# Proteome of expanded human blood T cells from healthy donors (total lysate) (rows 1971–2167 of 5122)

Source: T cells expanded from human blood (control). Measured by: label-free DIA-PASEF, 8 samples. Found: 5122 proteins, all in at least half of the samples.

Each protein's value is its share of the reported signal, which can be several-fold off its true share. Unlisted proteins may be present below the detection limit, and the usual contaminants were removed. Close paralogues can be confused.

| rank | gene | protein | amount (ppm) | found in |
| --- | --- | --- | --- | --- |
| 1971 | ZMPSTE24 | CAAX prenyl protease 1 homolog | 78 | 8/8 |
| 1972 | GATAD2A | Transcriptional repressor p66-alpha | 78 | 8/8 |
| 1973 | GGT1 | Glutathione hydrolase 1 proenzyme | 78 | 8/8 |
| 1974 | GPD1L | Glycerol-3-phosphate dehydrogenase 1-like protein | 78 | 8/8 |
| 1975 | GSTM1 | Glutathione S-transferase Mu 1 | 78 | 6/8 |
| 1976 | RFC3 | Replication factor C subunit 3 | 78 | 8/8 |
| 1977 | POLR2F | DNA-directed RNA polymerases I, II, and III subunit RPABC2 | 78 | 7/8 |
| 1978 | RPA3 | Replication protein A 14 kDa subunit | 78 | 8/8 |
| 1979 | ASMTL | Probable bifunctional dTTP/UTP pyrophosphatase/methyltransferase protein | 78 | 8/8 |
| 1980 | ACSL5 | Long-chain-fatty-acid--CoA ligase 5 | 78 | 8/8 |
| 1981 | TIMM50 | Mitochondrial import inner membrane translocase subunit TIM50 | 78 | 8/8 |
| 1982 | SCO1 | Protein SCO1 homolog, mitochondrial | 78 | 8/8 |
| 1983 | GBE1 | 1,4-alpha-glucan-branching enzyme | 78 | 8/8 |
| 1984 | COPS8 | COP9 signalosome complex subunit 8 | 77 | 8/8 |
| 1985 | SUPT5H | Transcription elongation factor SPT5 | 77 | 8/8 |
| 1986 | RFT1 | Man(5)GlcNAc(2)-PP-dolichol translocation protein RFT1 | 77 | 8/8 |
| 1987 | CPSF3 | Cleavage and polyadenylation specificity factor subunit 3 | 77 | 8/8 |
| 1988 | CD37 | Leukocyte antigen CD37 | 77 | 8/8 |
| 1989 | COPG2 | Coatomer subunit gamma-2 | 77 | 8/8 |
| 1990 | NHLRC2 | NHL repeat-containing protein 2 | 77 | 8/8 |
| 1991 | SLC25A11 | Mitochondrial 2-oxoglutarate/malate carrier protein | 77 | 8/8 |
| 1992 | NIPSNAP3A | Protein NipSnap homolog 3A | 77 | 8/8 |
| 1993 | FTL | Ferritin light chain | 77 | 8/8 |
| 1994 | ASAH1 | Acid ceramidase | 77 | 8/8 |
| 1995 | ACAA1 | 3-ketoacyl-CoA thiolase, peroxisomal | 77 | 8/8 |
| 1996 | NADSYN1 | Glutamine-dependent NAD(+) synthetase | 77 | 8/8 |
| 1997 | TGFB1 | Transforming growth factor beta-1 proprotein | 77 | 8/8 |
| 1998 | PGGT1B | Geranylgeranyl transferase type-1 subunit beta | 77 | 8/8 |
| 1999 | PDLIM2 | PDZ and LIM domain protein 2 | 77 | 8/8 |
| 2000 | PRRC1 | Protein PRRC1 | 77 | 8/8 |
| 2001 | DNASE2 | Deoxyribonuclease-2-alpha | 76 | 8/8 |
| 2002 | RPL26L1 | Ribosomal protein uL24-like | 76 | 8/8 |
| 2003 | NCOA5 | Nuclear receptor coactivator 5 | 76 | 8/8 |
| 2004 | COPS7B | COP9 signalosome complex subunit 7b | 76 | 8/8 |
| 2005 | LSM2 | U6 snRNA-associated Sm-like protein LSm2 | 76 | 8/8 |
| 2006 | NUP35 | Nucleoporin NUP35 | 76 | 8/8 |
| 2007 | BANF1 | Barrier-to-autointegration factor | 76 | 8/8 |
| 2008 | ATG3 | Ubiquitin-like-conjugating enzyme ATG3 | 76 | 8/8 |
| 2009 | SLC16A1 | Monocarboxylate transporter 1 | 76 | 8/8 |
| 2010 | XPO5 | Exportin-5 | 76 | 8/8 |
| 2011 | CDK2 | Cyclin-dependent kinase 2 | 76 | 8/8 |
| 2012 | PTMS | Parathymosin | 76 | 8/8 |
| 2013 | NUP58 | Nucleoporin p58/p45 | 76 | 8/8 |
| 2014 | MRPL22 | Large ribosomal subunit protein uL22m | 76 | 8/8 |
| 2015 | SORD | Sorbitol dehydrogenase | 76 | 8/8 |
| 2016 | TM9SF4 | Transmembrane 9 superfamily member 4 | 76 | 8/8 |
| 2017 | UBA7 | Ubiquitin-like modifier-activating enzyme 7 | 76 | 8/8 |
| 2018 | ACTR10 | Actin-related protein 10 | 76 | 8/8 |
| 2019 | ERI1 | 3'-5' exoribonuclease 1 | 75 | 8/8 |
| 2020 | MRPL45 | Large ribosomal subunit protein mL45 | 75 | 8/8 |
| 2021 | RAB29 | Ras-related protein Rab-7L1 | 75 | 8/8 |
| 2022 | STXBP3 | Syntaxin-binding protein 3 | 75 | 8/8 |
| 2023 | TMEM106B | Transmembrane protein 106B | 75 | 8/8 |
| 2024 | SRPK2 | SRSF protein kinase 2 | 75 | 8/8 |
| 2025 | NCAPH | Condensin complex subunit 2 | 75 | 8/8 |
| 2026 | DIDO1 | Death-inducer obliterator 1 | 75 | 8/8 |
| 2027 | MAP7D1 | MAP7 domain-containing protein 1 | 75 | 8/8 |
| 2028 | TRAPPC6B | Trafficking protein particle complex subunit 6B | 75 | 8/8 |
| 2029 | AFDN | Afadin | 75 | 8/8 |
| 2030 | WDR11 | WD repeat-containing protein 11 | 75 | 8/8 |
| 2031 | YARS2 | Tyrosine--tRNA ligase, mitochondrial | 75 | 8/8 |
| 2032 | NUDT1 | Oxidized purine nucleoside triphosphate hydrolase | 75 | 8/8 |
| 2033 | UCHL1 | Ubiquitin carboxyl-terminal hydrolase isozyme L1 | 75 | 7/8 |
| 2034 | DDX24 | ATP-dependent RNA helicase DDX24 | 75 | 8/8 |
| 2035 | NDUFB6 | NADH dehydrogenase [ubiquinone] 1 beta subcomplex subunit 6 | 75 | 8/8 |
| 2036 | AOAH | Acyloxyacyl hydrolase | 74 | 8/8 |
| 2037 | UBE2R2 | Ubiquitin-conjugating enzyme E2 R2 | 74 | 8/8 |
| 2038 | ENY2 | Transcription and mRNA export factor ENY2 | 74 | 8/8 |
| 2039 | SMARCD2 | SWI/SNF-related matrix-associated actin-dependent regulator of chromatin subfamily D member 2 | 74 | 8/8 |
| 2040 | YIPF5 | Protein YIPF5 | 74 | 8/8 |
| 2041 | STX4 | Syntaxin-4 | 74 | 8/8 |
| 2042 | MYO1C | Unconventional myosin-Ic | 74 | 8/8 |
| 2043 | EPS15 | Epidermal growth factor receptor substrate 15 | 74 | 8/8 |
| 2044 | NIPSNAP1 | Protein NipSnap homolog 1 | 74 | 8/8 |
| 2045 | CISD1 | CDGSH iron-sulfur domain-containing protein 1 | 74 | 8/8 |
| 2046 | TBC1D2B | TBC1 domain family member 2B | 74 | 8/8 |
| 2047 | SMARCC1 | SWI/SNF complex subunit SMARCC1 | 74 | 8/8 |
| 2048 | SUPT6H | Transcription elongation factor SPT6 | 74 | 8/8 |
| 2049 | FAHD2A | Oxaloacetate tautomerase FAHD2A, mitochondrial | 74 | 8/8 |
| 2050 | NUP107 | Nuclear pore complex protein Nup107 | 74 | 8/8 |
| 2051 | PTPRJ | Receptor-type tyrosine-protein phosphatase eta | 74 | 8/8 |
| 2052 | SGTA | Small glutamine-rich tetratricopeptide repeat-containing protein alpha | 74 | 8/8 |
| 2053 | MCMBP | Mini-chromosome maintenance complex-binding protein | 74 | 8/8 |
| 2054 | CTNNBL1 | Beta-catenin-like protein 1 | 74 | 8/8 |
| 2055 | CUL4A | Cullin-4A | 74 | 8/8 |
| 2056 | NCAPG | Condensin complex subunit 3 | 74 | 8/8 |
| 2057 | TRIP13 | Pachytene checkpoint protein 2 homolog | 73 | 8/8 |
| 2058 | LPCAT1 | Lysophosphatidylcholine acyltransferase 1 | 73 | 8/8 |
| 2059 | UBL4A | Ubiquitin-like protein 4A | 73 | 8/8 |
| 2060 | PSME3 | Proteasome activator complex subunit 3 | 73 | 8/8 |
| 2061 | CBX5 | Chromobox protein homolog 5 | 73 | 8/8 |
| 2062 | RPRD1B | Regulation of nuclear pre-mRNA domain-containing protein 1B | 73 | 8/8 |
| 2063 | CHERP | Calcium homeostasis endoplasmic reticulum protein | 73 | 8/8 |
| 2064 | MB21D2 | Nucleotidyltransferase MB21D2 | 73 | 8/8 |
| 2065 | LRBA | Lipopolysaccharide-responsive and beige-like anchor protein | 73 | 8/8 |
| 2066 | RABL6 | Rab-like protein 6 | 73 | 8/8 |
| 2067 | SYTL1 | Synaptotagmin-like protein 1 | 73 | 8/8 |
| 2068 | FAM107B | Protein FAM107B | 73 | 8/8 |
| 2069 | SGPL1 | Sphingosine-1-phosphate lyase 1 | 73 | 8/8 |
| 2070 | PITRM1 | Presequence protease, mitochondrial | 73 | 8/8 |
| 2071 | STAG2 | Cohesin subunit SA-2 | 73 | 8/8 |
| 2072 | PABPC4 | Polyadenylate-binding protein 4 | 73 | 8/8 |
| 2073 | AIMP2 | Aminoacyl tRNA synthase complex-interacting multifunctional protein 2 | 73 | 8/8 |
| 2074 | OASL | 2'-5'-oligoadenylate synthase-like protein | 72 | 8/8 |
| 2075 | NEK9 | Serine/threonine-protein kinase Nek9 | 72 | 8/8 |
| 2076 | NUP85 | Nuclear pore complex protein Nup85 | 72 | 8/8 |
| 2077 | GNLY | Granulysin | 72 | 7/8 |
| 2078 | CNPY3 | Protein canopy homolog 3 | 72 | 8/8 |
| 2079 | NDC1 | Nucleoporin NDC1 | 72 | 8/8 |
| 2080 | IDI1 | Isopentenyl-diphosphate Delta-isomerase 1 | 72 | 8/8 |
| 2081 | MOB1B/MOB1A | MOB kinase activator 1B | 72 | 8/8 |
| 2082 | NUP153 | Nuclear pore complex protein Nup153 | 72 | 8/8 |
| 2083 | WDR33 | pre-mRNA 3' end processing protein WDR33 | 72 | 8/8 |
| 2084 | ACSS1 | Acetyl-coenzyme A synthetase 2-like, mitochondrial | 72 | 8/8 |
| 2085 | GIT1 | ARF GTPase-activating protein GIT1 | 72 | 8/8 |
| 2086 | ANKHD1 | Ankyrin repeat and KH domain-containing protein 1 | 72 | 8/8 |
| 2087 | RHEB | GTP-binding protein Rheb | 72 | 8/8 |
| 2088 | MRPL9 | Large ribosomal subunit protein bL9m | 72 | 8/8 |
| 2089 | PUM2 | Pumilio homolog 2 | 72 | 8/8 |
| 2090 | ABCD2 | ATP-binding cassette sub-family D member 2 | 72 | 6/8 |
| 2091 | MRPS31 | Small ribosomal subunit protein mS31 | 71 | 8/8 |
| 2092 | MRPS27 | Small ribosomal subunit protein mS27 | 71 | 8/8 |
| 2093 | MRPL14 | Large ribosomal subunit protein uL14m | 71 | 8/8 |
| 2094 | SLC7A5 | Large neutral amino acids transporter small subunit 1 | 71 | 8/8 |
| 2095 | CYC1 | Cytochrome c1, heme protein, mitochondrial | 71 | 8/8 |
| 2096 | ATP6V1D | V-type proton ATPase subunit D | 71 | 8/8 |
| 2097 | ABR | Active breakpoint cluster region-related protein | 71 | 8/8 |
| 2098 | ARID1A | AT-rich interactive domain-containing protein 1A | 71 | 8/8 |
| 2099 | SNRNP40 | U5 small nuclear ribonucleoprotein 40 kDa protein | 71 | 8/8 |
| 2100 | WASHC4 | WASH complex subunit 4 | 71 | 8/8 |
| 2101 | SQSTM1 | Sequestosome-1 | 71 | 8/8 |
| 2102 | NXF1 | Nuclear RNA export factor 1 | 71 | 8/8 |
| 2103 | NHP2 | H/ACA ribonucleoprotein complex subunit 2 | 71 | 8/8 |
| 2104 | RMDN1 | Regulator of microtubule dynamics protein 1 | 71 | 8/8 |
| 2105 | SMNDC1 | Survival of motor neuron-related-splicing factor 30 | 71 | 8/8 |
| 2106 | TNFRSF8 | Tumor necrosis factor receptor superfamily member 8 | 70 | 8/8 |
| 2107 | STAU1 | Double-stranded RNA-binding protein Staufen homolog 1 | 70 | 8/8 |
| 2108 | GALT | Galactose-1-phosphate uridylyltransferase | 70 | 8/8 |
| 2109 | CNOT1 | CCR4-NOT transcription complex subunit 1 | 70 | 8/8 |
| 2110 | FAM162A | Protein FAM162A | 70 | 8/8 |
| 2111 | GPKOW | G-patch domain and KOW motifs-containing protein | 70 | 8/8 |
| 2112 | GAPVD1 | GTPase-activating protein and VPS9 domain-containing protein 1 | 70 | 8/8 |
| 2113 | GIMAP7 | GTPase IMAP family member 7 | 70 | 8/8 |
| 2114 | NUP214 | Nuclear pore complex protein Nup214 | 70 | 8/8 |
| 2115 | COX6B1 | Cytochrome c oxidase subunit 6B1 | 70 | 8/8 |
| 2116 | PDS5B | Sister chromatid cohesion protein PDS5 homolog B | 70 | 8/8 |
| 2117 | NUSAP1 | Nucleolar and spindle-associated protein 1 | 70 | 8/8 |
| 2118 | PURB | Transcriptional regulator protein Pur-beta | 70 | 8/8 |
| 2119 | PPWD1 | Peptidylprolyl isomerase domain and WD repeat-containing protein 1 | 70 | 8/8 |
| 2120 | OSBP | Oxysterol-binding protein 1 | 70 | 8/8 |
| 2121 | COX7A2 | Cytochrome c oxidase subunit 7A2, mitochondrial | 70 | 8/8 |
| 2122 | ERGIC3 | Endoplasmic reticulum-Golgi intermediate compartment protein 3 | 70 | 8/8 |
| 2123 | ZC3H18 | Zinc finger CCCH domain-containing protein 18 | 70 | 8/8 |
| 2124 | MFAP1 | Microfibrillar-associated protein 1 | 70 | 8/8 |
| 2125 | PRPF4 | U4/U6 small nuclear ribonucleoprotein Prp4 | 70 | 8/8 |
| 2126 | RIOX2 | Ribosomal oxygenase 2 | 70 | 8/8 |
| 2127 | PDCL3 | Phosducin-like protein 3 | 70 | 8/8 |
| 2128 | POLR2H | DNA-directed RNA polymerases I, II, and III subunit RPABC3 | 70 | 8/8 |
| 2129 | DRG1 | Developmentally-regulated GTP-binding protein 1 | 70 | 8/8 |
| 2130 | HNRNPLL | Heterogeneous nuclear ribonucleoprotein L-like | 69 | 8/8 |
| 2131 | LCMT1 | Leucine carboxyl methyltransferase 1 | 69 | 8/8 |
| 2132 | LRRC40 | Leucine-rich repeat-containing protein 40 | 69 | 8/8 |
| 2133 | BNIP1 | Vesicle transport protein SEC20 | 69 | 8/8 |
| 2134 | PRKCD | Protein kinase C delta type | 69 | 8/8 |
| 2135 | FRYL | Protein furry homolog-like | 69 | 8/8 |
| 2136 | FAS | Tumor necrosis factor receptor superfamily member 6 | 69 | 8/8 |
| 2137 | MGAT2 | Alpha-1,6-mannosyl-glycoprotein 2-beta-N-acetylglucosaminyltransferase | 69 | 8/8 |
| 2138 | POLDIP3 | Polymerase delta-interacting protein 3 | 69 | 8/8 |
| 2139 | EXOSC9 | Exosome complex component RRP45 | 69 | 8/8 |
| 2140 | PNO1 | RNA-binding protein PNO1 | 69 | 8/8 |
| 2141 | DR1 | Protein Dr1 | 69 | 8/8 |
| 2142 | COPZ1 | Coatomer subunit zeta-1 | 69 | 8/8 |
| 2143 | CDK6 | Cyclin-dependent kinase 6 | 69 | 8/8 |
| 2144 | PRPS2 | Ribose-phosphate pyrophosphokinase 2 | 69 | 8/8 |
| 2145 | MGST3 | Glutathione S-transferase 3, mitochondrial | 69 | 8/8 |
| 2146 | PPP3CB | Serine/threonine-protein phosphatase 2B catalytic subunit beta isoform | 68 | 8/8 |
| 2147 | EMC8 | ER membrane protein complex subunit 8 | 68 | 8/8 |
| 2148 | SH2D2A | SH2 domain-containing protein 2A | 68 | 8/8 |
| 2149 | VPS16 | Vacuolar protein sorting-associated protein 16 homolog | 68 | 8/8 |
| 2150 | PPIL3 | Peptidyl-prolyl cis-trans isomerase-like 3 | 68 | 8/8 |
| 2151 | DBT | Lipoamide acyltransferase component of branched-chain alpha-keto acid dehydrogenase complex, mitochondrial | 68 | 8/8 |
| 2152 | PAG1 | Phosphoprotein associated with glycosphingolipid-enriched microdomains 1 | 68 | 8/8 |
| 2153 | RB1 | Retinoblastoma-associated protein | 68 | 8/8 |
| 2154 | P4HA1 | Prolyl 4-hydroxylase subunit alpha-1 | 68 | 8/8 |
| 2155 | DLG3 | Disks large homolog 3 | 68 | 8/8 |
| 2156 | RIGI | Antiviral innate immune response receptor RIG-I | 68 | 8/8 |
| 2157 | MRPL27 | Large ribosomal subunit protein bL27m | 68 | 8/8 |
| 2158 | TMEM214 | Transmembrane protein 214 | 68 | 8/8 |
| 2159 | FGD2 | FYVE, RhoGEF and PH domain-containing protein 2 | 68 | 6/8 |
| 2160 | GSK3B | Glycogen synthase kinase-3 beta | 68 | 8/8 |
| 2161 | CCDC88B | Coiled-coil domain-containing protein 88B | 67 | 8/8 |
| 2162 | SLC20A1 | Sodium-dependent phosphate transporter 1 | 67 | 7/8 |
| 2163 | APIP | Methylthioribulose-1-phosphate dehydratase | 67 | 8/8 |
| 2164 | SAMSN1 | SAM domain-containing protein SAMSN-1 | 67 | 8/8 |
| 2165 | NUDT2 | Bis(5'-nucleosyl)-tetraphosphatase [asymmetrical] | 67 | 8/8 |
| 2166 | MAPK13 | Mitogen-activated protein kinase 13 | 67 | 8/8 |
| 2167 | THEMIS2 | Protein THEMIS2 | 67 | 8/8 |